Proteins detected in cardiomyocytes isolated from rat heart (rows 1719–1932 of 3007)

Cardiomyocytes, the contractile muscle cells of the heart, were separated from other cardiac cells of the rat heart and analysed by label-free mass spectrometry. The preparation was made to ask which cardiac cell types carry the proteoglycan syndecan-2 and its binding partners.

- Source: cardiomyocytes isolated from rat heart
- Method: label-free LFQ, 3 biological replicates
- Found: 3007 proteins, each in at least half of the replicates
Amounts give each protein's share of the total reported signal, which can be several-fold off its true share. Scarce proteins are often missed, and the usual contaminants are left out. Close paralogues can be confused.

1719. Nudt5 (ADP-sugar pyrophosphatase) [Q6AY63]  42 ppm
1720. Coro7 (Coronin-7) [O35828]  42 ppm
1721. Ctsz (Cathepsin Z) [Q9R1T3]  42 ppm
1722. Ddah2 (Putative hydrolase DDAH2) [Q6MG60]  42 ppm
1723. Lsm8 [B2RZB6]  42 ppm
1724. Gstz1 (Maleylacetoacetate isomerase) [P57113]  42 ppm
1725. Akap13 (A-kinase anchor protein 13) [F1M3G7]  42 ppm
1726. Erlin2 (Erlin-2) [B5DEH2]  42 ppm
1727. Sdhaf2 (Succinate dehydrogenase assembly factor 2, mitochondrial) [Q5RJQ7]  42 ppm
1728. Scrn3 (Secernin 3) [A0A0G2K189]  42 ppm
1729. Gpd1 (Glycerol-3-phosphate dehydrogenase [NAD(+)], cytoplasmic) [O35077]  42 ppm
1730. Aldh5a1 (Succinate-semialdehyde dehydrogenase, mitochondrial) [P51650]  42 ppm
1731. Cog2 (Conserved oligomeric Golgi complex subunit 2) [D3ZT01]  42 ppm
1732. Ankfy1 (Rabankyrin-5) [D4A1J6]  42 ppm
1733. Abcf2 (ATP-binding cassette sub-family F member 2) [A2VD14]  42 ppm
1734. Soat1 (Sterol O-acyltransferase 1) [O70536]  42 ppm
1735. Eps15 (Epidermal growth factor receptor pathway substrate 15) [E9PSY8]  42 ppm
1736. Ncapd2 (Condensin complex subunit 1) [A0A0G2JWH3]  41 ppm
1737. Ppif (Peptidyl-prolyl cis-trans isomerase F, mitochondrial) [P29117]  41 ppm
1738. Ptk2 (Focal adhesion kinase 1) [O35346]  41 ppm
1739. A0A0G2JUX5  41 ppm
1740. Sypl1 [Q66H18]  41 ppm
1741. Rab31 (Ras-related protein Rab-31) [Q6GQP4]  41 ppm
1742. Snrpd2 (Small nuclear ribonucleoprotein Sm D2) [B5DES0]  41 ppm
1743. Emd (Emerin) [Q63190]  41 ppm
1744. Ubxn4 (UBX domain-containing protein 4) [Q5HZY0]  41 ppm
1745. Aacs (Acetoacetyl-CoA synthetase) [Q9JMI1]  41 ppm
1746. Pcyox1 (Prenylcysteine oxidase 1) [Q99ML5]  41 ppm
1747. Atp6v1f (V-type proton ATPase subunit F) [P50408]  41 ppm
1748. Retsat (All-trans-retinol 13,14-reductase) [Q8VHE9]  41 ppm
1749. Mrps2 (Mitochondrial ribosomal protein S2) [D3ZY44]  41 ppm
1750. Pdlim7 (PDZ and LIM domain protein 7) [Q9Z1Z9]  41 ppm
1751. Srsf11 (Serine and arginine rich splicing factor 11) [A0A0G2QC38]  41 ppm
1752. Sirt2 (NAD-dependent protein deacetylase sirtuin-2) [Q5RJQ4]  41 ppm
1753. G3bp2 (Ras GTPase-activating protein-binding protein 2) [Q6AY21]  40 ppm
1754. Sfxn3 (Sideroflexin-3) [Q9JHY2]  40 ppm
1755. Dctn4 (Dynactin subunit 4) [Q9QUR2]  40 ppm
1756. H1-5 (Histone H1.5) [D3ZBN0]  40 ppm
1757. Nectin2 (Nectin cell adhesion molecule 2) [Q5FVC5]  40 ppm
1758. Mtor (Serine/threonine-protein kinase mTOR) [P42346]  40 ppm
1759. Cyb5b (Cytochrome b5 type B) [P04166]  40 ppm
1760. Prcp (Lysosomal Pro-X carboxypeptidase) [D4AA31]  40 ppm
1761. Clip1 (CAP-GLY domain containing linker protein 1) [A0A0G2K681]  40 ppm
1762. Cd9 (CD9 antigen) [P40241]  40 ppm
1763. Me2 (Malic enzyme) [D3ZJH9]  40 ppm
1764. Tbc1d4 (TBC1 domain family member 4) [D3Z881]  40 ppm
1765. Itsn1 (Intersectin-1) [Q9WVE9]  40 ppm, seen in 2 of 3
1766. Pter (N-acetyltaurine hydrolase) [Q63530]  40 ppm
1767. Timm9 (Mitochondrial import inner membrane translocase subunit Tim9) [Q9WV97]  40 ppm
1768. Gstm1 (Glutathione S-transferase Mu 1) [P04905]  40 ppm
1769. Pkp2 (Plakophilin-2) [F1M7L9]  39 ppm
1770. Pgpep1 (Pyroglutamyl-peptidase 1) [Q76IC5]  39 ppm
1771. Mrps7 (Small ribosomal subunit protein uS7m) [Q5I0K8]  39 ppm
1772. Bdh1 (D-beta-hydroxybutyrate dehydrogenase, mitochondrial) [P29147]  39 ppm
1773. Ppp1cc (Serine/threonine-protein phosphatase PP1-gamma catalytic subunit) [P63088]  39 ppm
1774. A0A0G2JY07  39 ppm
1775. Ppp2r3a (Protein phosphatase 2, regulatory subunit B'', alpha) [Q5PQN8]  39 ppm
1776. Nono (Non-POU domain-containing octamer-binding protein) [Q5FVM4]  39 ppm
1777. Ube4b (Ubiquitin conjugation factor E4) [F1M8V2]  39 ppm
1778. Fam136a (Protein FAM136A) [B0BN94]  39 ppm
1779. Col4a2 (Collagen type IV alpha 2 chain) [F1M6Q3]  39 ppm
1780. Stat6 (Signal transducer and activator of transcription) [Q1KQ07]  39 ppm
1781. Eif2a (Eukaryotic translation initiation factor 2A) [D3ZUV3]  39 ppm
1782. Diablo (Diablo IAP-binding mitochondrial protein) [Q5RK17]  39 ppm
1783. Abraxas2 (Abraxas 2, BRISC complex subunit) [D4A415]  39 ppm
1784. Mboat7 (Leukocyte receptor cluster member 4) [G3V7N6]  39 ppm
1785. Prkag1 (5'-AMP-activated protein kinase subunit gamma-1) [P80385]  39 ppm
1786. Plbd1 (Phospholipase B-like 1) [Q5U2V4]  39 ppm
1787. M6pr (Cation-dependent mannose-6-phosphate receptor) [Q6AY20]  39 ppm
1788. Marcksl1 (MARCKS-related protein) [Q9EPH2]  39 ppm
1789. Guk1 (Guanylate kinase) [E9PTV0]  39 ppm
1790. Gnaq (Guanine nucleotide-binding protein G(q) subunit alpha) [P82471]  39 ppm
1791. Pdcl3 (Phosducin-like protein 3) [Q4KLJ8]  39 ppm
1792. Dazap1 (DAZ-associated protein 1) [Q4KLZ3]  39 ppm
1793. Golim4 (Golgi integral membrane protein 4) [Q5BJK8]  38 ppm
1794. Washc5 (WASH complex subunit 5) [F1M1B3]  38 ppm
1795. Sub1 (Activated RNA polymerase II transcriptional coactivator p15) [Q63396]  38 ppm
1796. Ccdc47 (PAT complex subunit CCDC47) [Q5U2X6]  38 ppm
1797. Csnk2a2 (Casein kinase II subunit alpha) [B4F7A9]  38 ppm
1798. Msrb3 (Peptide-methionine (R)-S-oxide reductase) [D4A650]  38 ppm
1799. Trip12 (E3 ubiquitin-protein ligase TRIP12) [F1LP64]  38 ppm
1800. Snap23 (Synaptosomal-associated protein 23) [O70377]  38 ppm
1801. Crkl (Crk-like protein) [Q5U2U2]  38 ppm
1802. Rbm24 (RNA-binding protein 24) [M0R7T6]  38 ppm
1803. Aplp2 (Amyloid beta precursor like protein 2) [P15943]  38 ppm
1804. Apmap (Adipocyte plasma membrane-associated protein) [Q7TP48]  38 ppm
1805. Cers2 (Ceramide synthase 2) [G3V8V4]  38 ppm
1806. Mdp1 (Magnesium-dependent phosphatase 1) [D4A4U3]  38 ppm
1807. Asl (Argininosuccinate lyase) [P20673]  38 ppm
1808. Wbp2 (WW domain-binding protein 2) [Q8R478]  38 ppm
1809. Myo1b (Unconventional myosin-Ib) [Q05096]  38 ppm
1810. Itgb1bp2 (Integrin beta-1-binding protein 2) [D3ZW59]  37 ppm
1811. Abcd3 (ATP-binding cassette sub-family D member 3) [P16970]  37 ppm
1812. Fstl1 (Follistatin-related protein 1) [Q62632]  37 ppm
1813. Poglut1 (Protein O-glucosyltransferase 1) [G3V9D0]  37 ppm
1814. Vasn (Vasorin) [D3ZAE6]  37 ppm
1815. Tmem65 (Transmembrane protein 65) [B1WBL4]  37 ppm
1816. Ndufa7 (NADH dehydrogenase [ubiquinone] 1 alpha subcomplex subunit 7) [A9UMV9]  37 ppm
1817. Ube3c (Ubiquitin-protein ligase E3C) [D3ZHB7]  37 ppm
1818. Grb2 (Growth factor receptor-bound protein 2) [P62994]  37 ppm
1819. Aak1 (AP2-associated protein kinase 1) [P0C1X8]  37 ppm
1820. Skic2 (SKI2 subunit of superkiller complex) [A0A0G2QC02]  37 ppm
1821. Hnrnpul1 (Heterogeneous nuclear ribonucleoprotein U-like 1) [D4A962]  37 ppm
1822. Nagk (N-acetyl-D-glucosamine kinase) [P81799]  37 ppm
1823. Ascc3 (Activating signal cointegrator 1 complex subunit 3) [F1LPQ2]  37 ppm
1824. Nudt19 (Acyl-coenzyme A diphosphatase NUDT19) [Q6AYD9]  37 ppm
1825. Acacb (acetyl-CoA carboxylase) [A0A0G2K1F2]  37 ppm
1826. Synj2bp (Synaptojanin-2-binding protein) [Q9WVJ4]  37 ppm
1827. Ranbp3 (RAN binding protein 3) [M0R5Q3]  37 ppm
1828. Rpl29 (Large ribosomal subunit protein eL29) [P25886]  37 ppm
1829. Pepd (Xaa-Pro dipeptidase) [Q5I0D7]  37 ppm
1830. Isoc2b (Isochorismatase domain containing 2b) [M0RAK2]  37 ppm
1831. Mrpl53 (Large ribosomal subunit protein mL53) [B2RYW4]  37 ppm
1832. Slc16a3 (Monocarboxylate transporter 4) [O35910]  37 ppm
1833. C3 (Complement C3) [P01026]  37 ppm
1834. Fam98a (Protein FAM98A) [Q5FWT1]  37 ppm
1835. Cttnbp2nl (CTTNBP2 N-terminal like) [D4A8X8]  37 ppm
1836. Art3 (NAD(P)(+)--arginine ADP-ribosyltransferase) [Q6AYJ9]  37 ppm
1837. Dctn3 (Dynactin 3-like 1) [D4A1B8]  37 ppm
1838. Cpox (Oxygen-dependent coproporphyrinogen-III oxidase, mitochondrial) [Q3B7D0]  37 ppm
1839. Dennd4c (DENN domain containing 4C) [A0A0G2K089]  36 ppm
1840. Syap1 (Synapse-associated protein 1) [F7F350]  36 ppm
1841. Emc8 (ER membrane protein complex subunit 8) [Q5FVL2]  36 ppm
1842. Rai14 (Ankycorbin) [Q5U312]  36 ppm
1843. Yme1l1 (ATP-dependent zinc metalloprotease YME1L1) [Q925S8]  36 ppm
1844. Abhd11 (sn-1-specific diacylglycerol lipase ABHD11) [D3ZXK4]  36 ppm, seen in 2 of 3
1845. Mix23 (Protein MIX23) [D4A305]  36 ppm
1846. Atp5if1 (ATPase inhibitor, mitochondrial) [Q03344]  36 ppm
1847. Gfpt2 (Glutamine--fructose-6-phosphate aminotransferase [isomerizing] 2) [Q4KMC4]  36 ppm
1848. Txnrd2 (Thioredoxin reductase 2, mitochondrial) [Q9Z0J5]  36 ppm
1849. Pawr (PRKC apoptosis WT1 regulator protein) [Q62627]  36 ppm
1850. Fam98b (Family with sequence similarity 98, member B) [D4AE02]  36 ppm
1851. Dnajb4 (DnaJ heat shock protein family (Hsp40) member B4) [Q5XIP0]  36 ppm
1852. Ccdc22 (Coiled-coil domain-containing protein 22) [P86182]  36 ppm
1853. Ate1 (Arginyl-tRNA--protein transferase 1) [D4A2N1]  36 ppm
1854. Synpo2 (Synaptopodin-2) [D4A702]  36 ppm
1855. Fxn (Frataxin, mitochondrial) [D3ZYW7]  36 ppm
1856. U2af1l4 (Splicing factor U2AF 26 kDa subunit) [Q7TP17]  36 ppm
1857. Tmlhe (Trimethyllysine dioxygenase, mitochondrial) [Q91ZW6]  36 ppm
1858. Arpp19 (cAMP-regulated phosphoprotein 19) [Q712U5]  36 ppm
1859. Xpo5 (Exportin-5) [D3ZQE8]  36 ppm
1860. Gipc1 (PDZ domain-containing protein GIPC1) [Q9Z254]  36 ppm
1861. Bckdhb (2-oxoisovalerate dehydrogenase subunit beta, mitochondrial) [P35738]  36 ppm
1862. Myl9 (Myosin regulatory light polypeptide 9) [Q64122]  36 ppm
1863. Akap1 (A-kinase anchor protein 1, mitochondrial) [O88884]  36 ppm
1864. Mt-nd1 (NADH-ubiquinone oxidoreductase chain 1) [P03889]  36 ppm
1865. Postn (Periostin) [A0A097BW25]  35 ppm
1866. Enoph1 (Enolase-phosphatase E1) [Q5PPH0]  35 ppm
1867. Lama5 (Laminin subunit alpha-5) [F1MAN8]  35 ppm
1868. Ubl4a (Ubiquitin-like protein 4A) [B2GV38]  35 ppm
1869. Slc25a20 (Mitochondrial carnitine/acylcarnitine carrier protein) [P97521]  35 ppm
1870. Slc1a3 (Excitatory amino acid transporter 1) [P24942]  35 ppm
1871. Oxa1l (OXA1L, mitochondrial inner membrane protein) [D3ZRH1]  35 ppm
1872. Coq3 (Ubiquinone biosynthesis O-methyltransferase, mitochondrial) [Q63159]  35 ppm
1873. Pxn (Paxillin) [Q66H76]  35 ppm
1874. Pir (Pirin) [Q5M827]  35 ppm
1875. Rock1 (Rho-associated protein kinase 1) [Q63644]  34 ppm
1876. Bag2 [F1LQH9]  34 ppm
1877. Dohh (Deoxyhypusine hydroxylase) [Q5PPJ4]  34 ppm
1878. Cds2 (Phosphatidate cytidylyltransferase 2) [Q91XU8]  34 ppm
1879. Timm8b (Mitochondrial import inner membrane translocase subunit Tim8 B) [P62078]  34 ppm
1880. Acyp1 (Acylphosphatase) [D4A6X4]  34 ppm
1881. Lpcat3 (Lysophospholipid acyltransferase 5) [Q5FVN0]  34 ppm
1882. Tubg1 (Tubulin gamma-1 chain) [P83888]  34 ppm
1883. Ndufb6 [D3ZZ21]  34 ppm
1884. Sqor (Sulfide:quinone oxidoreductase, mitochondrial) [B0BMT9]  34 ppm
1885. Acadsb (Short/branched chain specific acyl-CoA dehydrogenase, mitochondrial) [P70584]  34 ppm
1886. Zfp207 (RCG33491, isoform CRA_b) [Q498C9]  34 ppm
1887. Sf3b3 (Splicing factor 3B subunit 3) [E9PT66]  34 ppm
1888. Fat1 (FAT atypical cadherin 1) [G3V9W9]  34 ppm
1889. Metap2 (Methionine aminopeptidase 2) [P38062]  34 ppm
1890. Srsf3 (Serine/arginine-rich splicing factor 3) [Q0ZFS8]  34 ppm
1891. Trip11 (Thyroid hormone receptor interactor 11) [D4ABD7]  34 ppm
1892. Hm13 (MCTS family member 2) [D3ZP98]  33 ppm
1893. Lamb2 (Laminin subunit beta-2) [P15800]  33 ppm
1894. Icam1 (Intercellular adhesion molecule 1) [Q00238]  33 ppm
1895. Fdft1 (Squalene synthase) [Q02769]  33 ppm
1896. Rrm2 (Ribonucleoside-diphosphate reductase subunit M2) [Q4KLN6]  33 ppm
1897. Gcdh (Glutaryl-CoA dehydrogenase, mitochondrial) [D3ZT90]  33 ppm
1898. Cd68 (Macrosialin) [Q4FZY1]  33 ppm, seen in 2 of 3
1899. Dhrs1 (Dehydrogenase/reductase SDR family member 1) [Q6AXY8]  33 ppm
1900. Luc7l3 (Luc7-like protein) [D3ZFB2]  33 ppm
1901. Sec16a (Protein transport protein sec16) [D3ZN76]  33 ppm
1902. Nup93 (Nuclear pore complex protein Nup93) [Q66HC5]  33 ppm
1903. Hip1r (Huntingtin interacting protein 1 related) [F1LML7]  33 ppm
1904. Lss (Lanosterol synthase) [P48450]  33 ppm
1905. Rabggta (Geranylgeranyl transferase type-2 subunit alpha) [Q08602]  33 ppm
1906. Mmp14 (Matrix metalloproteinase-14) [Q10739]  33 ppm
1907. Maged2 (Melanoma-associated antigen D1) [Q3B7U1]  33 ppm
1908. Ppme1 (Protein phosphatase methylesterase 1) [Q4FZT2]  33 ppm
1909. Ntmt1 (N-terminal Xaa-Pro-Lys N-methyltransferase 1) [Q5BJX0]  33 ppm
1910. Inppl1 (Phosphatidylinositol 3,4,5-trisphosphate 5-phosphatase 2) [Q9WVR3]  33 ppm
1911. Ccdc80 (Coiled-coil domain-containing protein 80) [Q6QD51]  33 ppm
1912. Tbcc (Tubulin folding cofactor C) [B2GUZ7]  33 ppm, seen in 2 of 3
1913. Fnta (Protein farnesyltransferase/geranylgeranyltransferase type-1 subunit alpha) [Q04631]  33 ppm
1914. Antxr2 (Anthrax toxin receptor) [F1LT78]  33 ppm
1915. Mrpl39 (Large ribosomal subunit protein mL39) [M0R6J0]  33 ppm
1916. Fyn (Tyrosine-protein kinase Fyn) [Q62844]  33 ppm
1917. Igfbp7 (Insulin-like growth factor binding protein 7) [F1M9B2]  33 ppm
1918. Cav1 (Caveolin-1) [P41350]  33 ppm
1919. Naxd (ATP-dependent (S)-NAD(P)H-hydrate dehydratase) [D4AAT7]  33 ppm
1920. Tmsb4x (Thymosin beta-4) [P62329]  32 ppm
1921. Fkbp7 [D3Z9M5]  32 ppm
1922. Vps26b (VPS26 retromer complex component B) [B1WBS4]  32 ppm
1923. Plcb3 (1-phosphatidylinositol 4,5-bisphosphate phosphodiesterase beta-3) [Q99JE6]  32 ppm
1924. Sfr1 (Swi5-dependent recombination DNA repair protein 1 homolog) [Q6TXG9]  32 ppm
1925. Dclk1 (Doublecortin-like kinase 1) [A0A0G2KB92]  32 ppm
1926. Gosr2 (Golgi SNAP receptor complex member 2) [O35165]  32 ppm, seen in 2 of 3
1927. Ppm1a (Protein phosphatase 1A) [P20650]  32 ppm
1928. Eif2b4 (Translation initiation factor eIF2B subunit delta) [Q63186]  32 ppm
1929. Pofut2 (GDP-fucose protein O-fucosyltransferase 2) [D3ZUN5]  32 ppm
1930. Cpe (Carboxypeptidase E) [P15087]  32 ppm
1931. Cpq (Carboxypeptidase Q) [Q6IRK9]  32 ppm
1932. Klc2 (Kinesin light chain) [B2GV74]  32 ppm